Triticum aestivum LOC100415882 Glyceraldehyde-3-phosphate dehydrogenase

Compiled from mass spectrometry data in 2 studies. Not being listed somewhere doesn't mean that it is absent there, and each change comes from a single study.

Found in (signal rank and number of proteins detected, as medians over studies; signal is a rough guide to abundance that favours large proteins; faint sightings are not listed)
leaf	#57 of 4100 (1 study)
root	#200 of 6100 (1 study)

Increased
drought (20% PEG-6000, 8 days) vs control — leaves of hydroponically grown wheat seedlings (cultivar Leningradskaya 6) — 1.6-fold (n=3)